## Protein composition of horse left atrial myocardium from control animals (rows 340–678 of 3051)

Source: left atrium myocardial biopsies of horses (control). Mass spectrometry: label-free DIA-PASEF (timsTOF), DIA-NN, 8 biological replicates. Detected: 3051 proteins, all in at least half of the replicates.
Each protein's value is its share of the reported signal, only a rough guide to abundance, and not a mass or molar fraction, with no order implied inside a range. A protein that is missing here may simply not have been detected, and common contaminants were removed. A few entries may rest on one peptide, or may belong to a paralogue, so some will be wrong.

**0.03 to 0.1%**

| gene | name |
| --- | --- |
| A0A9L0R3Z9 | ATP synthase peripheral stalk subunit F6, mitochondrial |
| AARSD1 | Alanyl-tRNA synthetase domain containing 1 |
| ABHD10 | Abhydrolase domain containing 10, depalmitoylase |
| ACOT6 | Isoform of F7DUG2, Acyl-CoA thioesterase 6 |
| ACY1 | N-acyl-aliphatic-L-amino acid amidohydrolase |
| ADHFE1 | Isoform of F6U0R4, Alcohol dehydrogenase iron containing 1 |
| ADK | Isoform of A0A9L0RCJ9, Adenosine kinase |
| ADSS1 | Adenylosuccinate synthetase isozyme 1 |
| AGT | Isoform of F6W4R2, Angiotensinogen |
| AHCY | Uncharacterized protein |
| AIFM1 | Apoptosis inducing factor mitochondria associated 1 |
| ANXA1 | Annexin A1 |
| ANXA3 | Isoform of A0A9L0RNG0, Annexin A3 |
| APRT | Adenine phosphoribosyltransferase |
| ARHGDIA | Rho GDP dissociation inhibitor alpha |
| BLVRA | Isoform of A0A9L0T5K6, Biliverdin reductase A |
| BLVRB | Biliverdin reductase B |
| BPHL | Biphenyl hydrolase like |
| C1QBP | Complement component 1 Q subcomponent-binding protein, mitochondrial |
| CCDC66 | Coiled-coil domain containing 66 |
| CCS | Isoform of F6UQH5, Copper chaperone for superoxide dismutase |
| CFB | Complement C2 |
| CFL2 | Cofilin 2 |
| CISD1 | Isoform of A0A5F5PM81, CDGSH iron sulfur domain 1 |
| CLYBL | Isoform of A0A3Q2GSE4, Citramalyl-CoA lyase |
| COL6A2 | Collagen type VI alpha 2 chain |
| COMT | Catechol O-methyltransferase |
| CSDE1 | Isoform of F6QY89, Cold shock domain containing E1 |
| CUTA | Isoform of A0A9L0RZQ3, CutA divalent cation tolerance homolog |
| DDAH1 | dimethylargininase |
| DDX17 | RNA helicase |
| DHRS11 | Isoform of A0A9L0SVC9, Dehydrogenase/reductase 11 |
| DLAT | Isoform of A0A9L0TBB9, Dihydrolipoamide S-acetyltransferase |
| ECH1 | Enoyl-CoA hydratase 1 |
| EHD2 | Isoform of A0A9L0RQ67, EH domain containing 2 |
| ELOC | Elongin C |
| ETFDH | Isoform of A0A3Q2HQA1, Electron transfer flavoprotein-ubiquinone oxidoreductase |
| F7D242 | POM121 transmembrane nucleoporin like 2 |
| FAH | Isoform of A0A9L0TDU3, Fumarylacetoacetate hydrolase |
| FAHD2A | Fumarylacetoacetate hydrolase domain containing 2A |
| FHL2 | Four and a half LIM domains 2 |
| FSCN1 | Fascin |
| G6PC1 | Isoform of F7CY60, Amine oxidase |
| GABRG1 | Gamma-aminobutyric acid type A receptor subunit gamma1 |
| GPD1L | Isoform of A0A9L0TFA7, Glycerol-3-phosphate dehydrogenase |
| GPX3 | Isoform of A0A9L0SW24, Glutathione peroxidase |
| GRHPR | Isoform of A0A3Q2GSF0, Glyoxylate and hydroxypyruvate reductase |
| GSTZ1 | Isoform of A0A9L0SZQ9, maleylacetoacetate isomerase |
| HAGH | Isoform of A0A3Q2HK14, Hydroxyacylglutathione hydrolase |
| HDGF | Heparin binding growth factor |
| HDHD2 | Isoform of F6PRF1, Haloacid dehalogenase like hydrolase domain containing 2 |
| HINT2 | Histidine triad nucleotide binding protein 2 |
| HOGA1 | 4-hydroxy-2-oxoglutarate aldolase 1 |
| HPRT1 | Isoform of A0A9L0TFS7, Hypoxanthine phosphoribosyltransferase 1 |
| HSPB3 | Heat shock protein family B (small) member 3 |
| INHCA | Isoform of A0A5F5PPA5, Transferrin |
| ISOC1 | Isochorismatase domain containing 1 |
| ISOC2 | Isochorismatase domain containing 2 |
| KRT10A | Isoform of F6WDW3, Keratin 10A |
| KYAT1 | Kynurenine aminotransferase 1 |
| LACTB2 | Isoform of A0A5F5Q0X1, Lactamase beta 2 |
| LGALSL | Isoform of F6QJF1, Galectin like |
| LOC100051878 | Cytochrome b-c1 complex subunit 6 |
| LOC100059239 | C4a anaphylatoxin |
| LOC100065392 | S-methyl-5'-thioadenosine phosphorylase |
| LOC100146447 | Glyoxylate reductase/hydroxypyruvate reductase |
| LOC100271875 | Glutathione S-transferase |
| LPP | LIM domain containing preferred translocation partner in lipoma |
| LTA4H | Isoform of A0A9L0S6L5, Leukotriene A(4) hydrolase |
| MACROD1 | Isoform of A0A9L0RA21, Mono-ADP ribosylhydrolase 1 |
| MCCC1 | Methylcrotonyl-CoA carboxylase subunit 1 |
| MYH9 | Isoform of A0A3Q2IBX2, Myosin heavy chain 9 |
| MYL9 | Myosin light chain 9 |
| NDUFA10 | Isoform of A0A9L0SF30, NADH:ubiquinone oxidoreductase subunit A10 |
| NDUFA11 | Isoform of A0A9L0RV09, NADH dehydrogenase [ubiquinone] 1 alpha subcomplex subunit 11 |
| NDUFA7 | NADH dehydrogenase [ubiquinone] 1 alpha subcomplex subunit 7 |
| NDUFA9 | Isoform of A0A9L0TKG6, NADH:ubiquinone oxidoreductase subunit A9 |
| NDUFB10 | NADH dehydrogenase [ubiquinone] 1 beta subcomplex subunit 10 |
| NDUFB4 | NADH dehydrogenase [ubiquinone] 1 beta subcomplex subunit 4 |
| NDUFB7 | NADH dehydrogenase [ubiquinone] 1 beta subcomplex subunit 7 |
| NDUFC1 | NADH:ubiquinone oxidoreductase subunit C1 |
| NDUFC2 | Isoform of A0A3Q2L2I0, NADH:ubiquinone oxidoreductase subunit C2 |
| NDUFS6 | NADH:ubiquinone oxidoreductase subunit S6 |
| NDUFV2 | NADH:ubiquinone oxidoreductase core subunit V2 |
| NEDD8 | Ubiquitin-like protein NEDD8 |
| NUP210L | Isoform of A0A9L0S239, Nucleoporin 210 like |
| OPLAH | 5-oxoprolinase, ATP-hydrolysing |
| OXSM | 3-oxoacyl-[acyl-carrier-protein] synthase, mitochondrial |
| PAOX | Polyamine oxidase |
| PCCA | Isoform of F6ZEY5, Propionyl-CoA carboxylase subunit alpha |
| PDIA4 | Protein disulfide-isomerase A4 |
| PEA15 | Isoform of A0A9L0RI25, Proliferation and apoptosis adaptor protein 15 |
| PGP | Phosphoglycolate phosphatase |
| PLN | Cardiac phospholamban |
| PPA1 | Isoform of A0A9L0SM53, inorganic diphosphatase |
| PPP5C | Serine/threonine-protein phosphatase |
| PRDX4 | Isoform of F6RUP0, Peroxiredoxin 4 |
| PREP | Isoform of A0A9L0R1L6, Prolyl endopeptidase |
| PRKAB2 | Isoform of F6UUV8, Protein kinase AMP-activated non-catalytic subunit beta 2 |
| PSMD2 | 26S proteasome non-ATPase regulatory subunit 2 |
| QDPR | Isoform of A0A9L0RPX9, Quinoid dihydropteridine reductase |
| RBM3 | Isoform of A0A9L0TE13, RNA binding motif protein 3 |
| S100A1 | Isoform of F6UNB9, Uncharacterized protein |
| SARS2 | Isoform of A0A9L0T3Y1, serine--tRNA ligase |
| SEPTIN7 | Septin 7 |
| SERPINF2 | Isoform of A0A9L0TER8, Serpin family F member 2 |
| SPTAN1 | Spectrin alpha, non-erythrocytic 1 |
| TRPV6 | Isoform of A0A5F5Q474, Transient receptor potential cation channel subfamily V member 6 |
| TTN | Isoform of A0A5F5PKC5, Titin |
| TUBA1A | Isoform of A0A5F5PZX6, Tubulin alpha chain |
| TXNDC17 | Thioredoxin domain containing 17 |
| TXNRD2 | Isoform of A0A3Q2LQS7, thioredoxin-disulfide reductase |
| VDAC2 | Isoform of A0A9L0STX8, Voltage dependent anion channel 2 |
| VIM | Isoform of F7B5C4, Vimentin |
| WBP2 | WW domain binding protein 2 |
| YJEFN3 | YjeF N-terminal domain containing 3 |

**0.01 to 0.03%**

| gene | protein |
| --- | --- |
| A0A9L0RWE3 | Copper transport protein ATOX1 |
| A0A9L0TB68 | Glyceraldehyde-3-phosphate dehydrogenase |
| ABCB6 | ATP-binding cassette sub-family B member 6 |
| ACO1 | Isoform of A0A9L0STE1, Aconitase 1 |
| ACSL1 | Isoform of A0A9L0S9A9, Acyl-CoA synthetase long chain family member 1 |
| ACSS3 | Isoform of A0A3Q2HZ72, propionate--CoA ligase |
| ACTR2 | Actin related protein 2 |
| ACTR3 | Actin related protein 3 |
| ACYP2 | Acylphosphatase-2 |
| AFM | Afamin |
| ALAD | Aminolevulinate dehydratase |
| ALDH1L1 | 10-formyltetrahydrofolate dehydrogenase |
| ALDH5A1 | Aldehyde dehydrogenase 5 family member A1 |
| ANXA4 | Annexin |
| APOH | Beta-2-glycoprotein 1 |
| AQP1 | Aquaporin-1 |
| ARF1 | ADP ribosylation factor 1 |
| ARHGDIB | Rho GDP dissociation inhibitor beta |
| ARL3 | ADP ribosylation factor like GTPase 3 |
| ARPC2 | Arp2/3 complex 34 kDa subunit |
| ART3 | Isoform of A0A3Q2HBN1, NAD(P)(+)--arginine ADP-ribosyltransferase |
| ATP1A1 | Sodium/potassium-transporting ATPase subunit alpha-1 |
| ATP5MK | Isoform of A0A9L0SKE8, ATP synthase membrane subunit K, mitochondrial |
| B2M | Beta-2-microglobulin |
| BCAT1 | Isoform of A0A9L0T9P7, Branched-chain-amino-acid aminotransferase |
| BCAT2 | Isoform of A0A9L0R403, Branched chain amino acid transaminase 2 |
| BDH1 | Isoform of A0A9L0RNB2, 3-hydroxybutyrate dehydrogenase 1 |
| C2 | Complement C2 |
| CAPN2 | Isoform of F6PGW8, Calpain 2 |
| CASQ2 | Calsequestrin |
| CCT2 | Isoform of F6TK05, T-complex protein 1 subunit beta |
| CD44 | CD44 antigen |
| CFH | Sushi domain-containing protein |
| CLIC4 | Isoform of F6QHY8, Chloride intracellular channel protein |
| CLUH | Isoform of A0A9L0RF78, Clustered mitochondria protein homolog |
| CMBL | Carboxymethylenebutenolidase homolog |
| CNDP2 | Carnosine dipeptidase 2 |
| COL15A1 | Isoform of F6Q947, Collagen type XV alpha 1 chain |
| COL6A1 | Collagen type VI alpha 1 chain |
| COQ6 | Ubiquinone biosynthesis monooxygenase COQ6, mitochondrial |
| COX7A2L | Cytochrome c oxidase subunit 7A2 like |
| CPT2 | Carnitine palmitoyltransferase 2 |
| CRIP1 | Cysteine rich protein 1 |
| CSRP1 | Isoform of A0A9L0SM87, Cysteine and glycine rich protein 1 |
| CSRP2 | Isoform of A0A9L0SB87, Cysteine and glycine rich protein 2 |
| CTSB | Cathepsin B |
| CTSZ | Isoform of A0A9L0SA27, cathepsin X |
| CZIB | Isoform of A0A5F5PET2, CXXC motif containing zinc binding protein |
| DAG1 | Isoform of A0A9L0RPA3, Dystroglycan 1 |
| DARS1 | Isoform of F6WZB7, Aspartyl-tRNA synthetase 1 |
| DERA | deoxyribose-phosphate aldolase |
| DES | Isoform of A0A3Q2H6B4, Desmin |
| DIABLO | Direct IAP-binding protein with low pI |
| DKK3 | Isoform of F6WE78, Dickkopf WNT signaling pathway inhibitor 3 |
| DPH6 | Isoform of A0A9L0SAG8, Diphthine--ammonia ligase |
| DSTN | Destrin, actin depolymerizing factor |
| DUSP3 | Isoform of A0A9L0TQX2, Dual specificity protein phosphatase |
| DYNLL2 | Dynein light chain |
| ECHDC2 | Isoform of A0A9L0TC76, Enoyl-CoA hydratase domain containing 2 |
| EIF3I | Eukaryotic translation initiation factor 3 subunit I |
| ELOB | Elongin B |
| EMILIN1 | Elastin microfibril interfacer 1 |
| EML2 | EMAP like 2 |
| ENO2 | Isoform of A0A9L0RBK2, phosphopyruvate hydratase |
| EPHX2 | Epoxide hydrolase 2 |
| FABP5 | Isoform of F6RGN2, Fatty acid binding protein 5 |
| FARSA | Phenylalanyl-tRNA synthetase subunit alpha |
| FECH | Ferrochelatase |
| FETUB | Isoform of F6RRV1, Fetuin B |
| FKBP3 | peptidylprolyl isomerase |
| FN3KRP | protein-ribulosamine 3-kinase |
| GARS1 | Isoform of F7CMB4, Glycyl-tRNA synthetase 1 |
| GATD1 | Isoform of A0A9L0TE85, Glutamine amidotransferase class 1 domain containing 1 |
| GCSH | Glycine cleavage system protein H |
| GDA | Guanine deaminase |
| GDI2 | Isoform of A0A9L0TG45, Rab GDP dissociation inhibitor |
| GLRX | Glutaredoxin-1 |
| GNB1 | G protein subunit beta 1 |
| GNPDA2 | Glucosamine-6-phosphate isomerase |
| GSR | Glutathione reductase |
| HDHD5 | Haloacid dehalogenase like hydrolase domain containing 5 |
| HK1 | Isoform of A0A5F5PLX4, hexokinase |
| HNRNPD | Heterogeneous nuclear ribonucleoprotein D |
| HYI | Putative hydroxypyruvate isomerase |
| IAH1 | Isoamyl acetate hydrolyzing esterase 1 (putative) |
| IDH1 | Isocitrate dehydrogenase (NADP(+)) 1 |
| IMMT | Isoform of F6R6Y0, MICOS complex subunit MIC60 |
| IMPA1 | inositol-phosphate phosphatase |
| ITGA2 | Integrin subunit alpha 2 |
| ITIH1 | Inter-alpha-trypsin inhibitor heavy chain 1 |
| KARS1 | Lysine--tRNA ligase |
| KIF5B | Kinesin family member 5B |
| KLHL41 | Kelch like family member 41 |
| KRT1 | Isoform of A0A5F5PRV9, Keratin, type II cytoskeletal 1 |
| LAMA2 | Isoform of A0A9L0S8T8, Laminin subunit alpha 2 |
| LAMTOR3 | Isoform of A0A9L0SBK5, Late endosomal/lysosomal adaptor, MAPK and MTOR activator 3 |
| LOC100050992 | Isoform of A0A3Q2HQV6, Carboxylic ester hydrolase |
| LOC100069985 | UPAR/Ly6 domain-containing protein |
| LOC100146514 | NADP-dependent oxidoreductase domain-containing protein |
| LOC100630549 | Cytochrome c oxidase subunit 7C, mitochondrial |
| LOC111767785 | NADH dehydrogenase [ubiquinone] 1 alpha subcomplex subunit 2 |
| LYRM7 | Isoform of A0A9L0SLW6, LYR motif containing 7 |
| MAPK1 | Mitogen-activated protein kinase 1 |
| MAPT | Microtubule-associated protein |
| MCCC2 | Isoform of A0A9L0TPF2, methylcrotonoyl-CoA carboxylase |
| MCEE | Isoform of F7ABQ8, Methylmalonyl-CoA epimerase |
| MCM6 | Isoform of F6YYN8, Minichromosome maintenance complex component 6 |
| ME1 | Isoform of A0A3Q2LP79, Malic enzyme 1 |
| MECR | Mitochondrial trans-2-enoyl-CoA reductase |
| MET | Hepatocyte growth factor receptor |
| MFAP2 | Isoform of A0A9L0T4M4, Microfibril associated protein 2 |
| MFAP4 | Isoform of F6ZHA6, Microfibril associated protein 4 |
| MIX23 | Isoform of A0A9L0S5N7, Mitochondrial matrix import factor 23 |
| MMUT | Isoform of A0A9L0RBA1, Methylmalonyl-CoA mutase, mitochondrial |
| MT-CO1 | Cytochrome c oxidase subunit 1 |
| MTHFD1 | Isoform of A0A9L0SVF2, Methylenetetrahydrofolate dehydrogenase, cyclohydrolase and formyltetrahydrofolate synthetase 1 |
| NAP1L4 | Isoform of F6TPP7, Nucleosome assembly protein 1 like 4 |
| NCKAP5 | Isoform of A0A3Q2H0G9, NCK associated protein 5 |
| NDRG2 | Protein NDRG2 |
| NDUFA6 | NADH:ubiquinone oxidoreductase subunit A6 |
| NDUFB5 | NADH dehydrogenase [ubiquinone] 1 beta subcomplex subunit 5, mitochondrial |
| NDUFB9 | NADH dehydrogenase [ubiquinone] 1 beta subcomplex subunit 9 |
| NDUFS7 | NADH dehydrogenase [ubiquinone] iron-sulfur protein 7, mitochondrial |
| NES | Nestin |
| NIPSNAP1 | Isoform of A0A9L0RRL8, Nipsnap homolog 1 |
| NIT2 | Isoform of A0A9L0TJV1, Nitrilase family member 2 |
| NPPA | Natriuretic peptides A |
| NT5E | 5'-nucleotidase |
| NUDT3 | Nudix hydrolase 3 |
| NUTF2 | Nuclear transport factor 2 |
| OGN | Isoform of F6PVJ6, Osteoglycin |
| PAFAH1B1 | Platelet-activating factor acetylhydrolase IB subunit alpha |
| PAICS | Isoform of A0A9L0S927, Uncharacterized protein |
| PCBD1 | Isoform of A0A9L0SNJ1, Pterin-4 alpha-carbinolamine dehydratase 1 |
| PCCB | Propionyl-CoA carboxylase subunit beta |
| PDAP1 | Isoform of A0A9L0RZI6, PDGFA associated protein 1 |
| PDLIM1 | PDZ and LIM domain 1 |
| PDLIM5 | Isoform of A0A5F5PHG7, PDZ and LIM domain 5 |
| PDPR | Isoform of F6YND8, Pyruvate dehydrogenase phosphatase regulatory subunit |
| PEPD | Isoform of A0A9L0RR29, Peptidase D |
| PFAS | Isoform of F7DW21, Phosphoribosylformylglycinamidine synthase |
| PFKFB2 | Isoform of F6PPT4, 6-phosphofructo-2-kinase/fructose-2,6-biphosphatase 2 |
| PGM3 | Isoform of A0A9L0T763, Phosphoglucomutase 3 |
| PHB2 | Isoform of F6XXH8, Prohibitin 2 |
| PHOSPHO1 | Isoform of F6XQJ9, Phosphoethanolamine/phosphocholine phosphatase 1 |
| PI4KA | UBC core domain-containing protein |
| PLG | Plasminogen |
| PLS3 | Isoform of A0A3Q2ICA0, Plastin 3 |
| PMPCB | Isoform of A0A9L0T7Z8, Peptidase, mitochondrial processing subunit beta |
| PPP1CA | Serine/threonine-protein phosphatase |
| PPP2CB | Protein phosphatase 2 catalytic subunit beta |
| PPP2R1A | Isoform of A0A9L0RXT9, Protein phosphatase 2 scaffold subunit Aalpha |
| PRKACA | cAMP-dependent protein kinase |
| PRKAR1A | Protein kinase cAMP-dependent type I regulatory subunit alpha |
| PRKCSH | Isoform of F6WTL6, Glucosidase 2 subunit beta |
| PSMA5 | Isoform of A0A9L0T4F1, Proteasome 20S subunit alpha 5 |
| PSMA6 | Isoform of A0A9L0SBR0, Proteasome subunit alpha type |
| PSMA7 | Isoform of A0A9L0RD41, Proteasome 20S subunit alpha 7 |
| PSMB1 | Proteasome 20S subunit beta 1 |
| PSMB2 | Isoform of A0A9L0SFA2, Proteasome subunit beta |
| PSMB4 | Proteasome subunit beta |
| PSMB5 | Proteasome subunit beta |
| PSMC4 | Isoform of A0A3Q2HMJ0, Proteasome 26S subunit, ATPase 4 |
| PSMD6 | Proteasome 26S subunit, non-ATPase 6 |
| PSPH | Isoform of A0A9L0RMD7, Phosphoserine phosphatase |
| PTGES2 | Isoform of F6YH64, Prostaglandin E synthase 2 |
| PTGR2 | Prostaglandin reductase 2 |
| RAB11A | Isoform of A0A9L0RXS7, RAB11A, member RAS onco family |
| RAB33B | Isoform of F7DEB6, RAB33B, member RAS onco family |
| RAB6A | Isoform of A0A5F5PKC9, RAB6A, member RAS onco family |
| RACK1 | Small ribosomal subunit protein RACK1 |
| RAD23A | UV excision repair protein RAD23 |
| RPLP2 | Large ribosomal subunit protein P2 |
| RPS12 | 40S ribosomal protein S12 |
| RPS8 | 40S ribosomal protein S8 |
| RTN4 | Isoform of F6VFB4, Reticulon |
| S100A4 | Protein S100 |
| SAR1B | Secretion associated Ras related GTPase 1B |
| SEPTIN9 | Isoform of A0A3Q2I0C5, Septin 9 |
| SERPINB9 | Serpin family B member 9 |
| SGTA | Isoform of A0A9L0RBH6, Small glutamine rich tetratricopeptide repeat co-chaperone alpha |
| SH3BGR | Isoform of A0A9L0SX28, SH3 domain binding glutamate rich protein |
| SH3BGRL | SH3 domain-binding glutamic acid-rich-like protein |
| SHMT2 | Serine hydroxymethyltransferase 2 |
| SLC25A11 | Isoform of A0A9L0RFG6, Solute carrier family 25 member 11 |
| SLC25A6 | ADP/ATP translocase |
| SLC49A3 | Isoform of F7AES0, ATP synthase subunit e, mitochondrial |
| SMPX | Isoform of F6ZZL2, Small muscle protein X-linked |
| SMS | Isoform of A0A9L0R8D9, Spermine synthase |
| SMYD1 | SET and MYND domain containing 1 |
| SOD3 | Isoform of A0A9L0SUY6, Superoxide dismutase |
| SORBS1 | Sorbin and SH3 domain containing 1 |
| SORBS2 | Isoform of A0A3Q2H6X9, Sorbin and SH3 domain containing 2 |
| SPG11 | Isoform of A0A5F5PNR3, SPG11 vesicle trafficking associated, spatacsin |
| SPRYD4 | SPRY domain containing 4 |
| SPTBN1 | Isoform of F6UM00, Spectrin beta chain |
| SRI | Isoform of A0A3Q2HYH6, Sorcin |
| ST13 | ST13 Hsp70 interacting protein |
| STIP1 | Stress induced phosphoprotein 1 |
| TAGLN2 | Transgelin |
| TARS2 | threonine--tRNA ligase |
| TIMM10 | Mitochondrial import inner membrane translocase subunit |
| TKT | Isoform of A0A9L0SW60, Transketolase |
| TPT1 | Isoform of F7DK89, Tumor protein, translationally-controlled 1 |
| TRIM65 | Isoform of F6UUT2, Tripartite motif containing 65 |
| TST | Sulfurtransferase |
| TSTD3 | Sulfurtransferase |
| TUBA8 | Isoform of A0A9L0TPD4, Tubulin alpha 8 |
| TUBB | Isoform of F7E0H3, Tubulin beta class I |
| TUBB3 | Tubulin beta chain |
| TXN2 | Thioredoxin 2 |
| TXNDC12 | Thioredoxin domain containing 12 |
| TXNRD1 | Isoform of A0A9L0S254, thioredoxin-disulfide reductase |
| TYMP | Thymidine phosphorylase |
| UBE3A | Isoform of A0A9L0TDY6, Ubiquitin-protein ligase E3A |
| UCHL3 | Isoform of A0A9L0S5E2, Uncharacterized protein |
| ULK2 | Unc-51 like autophagy activating kinase 2 |
| UROD | Isoform of F6ZR32, Uroporphyrinogen decarboxylase |
| VCL | Isoform of A0A9L0RX02, Vinculin |
| VDAC3 | Voltage dependent anion channel 3 |
| WDR44 | Isoform of F6RVA2, WD repeat domain 44 |
| YWHAG | Isoform of A0A9L0TDW3, Tyrosine 3-monooxygenase/tryptophan 5-monooxygenase activation protein gamma |
| ZYX | Isoform of F7DZB2, Zyxin |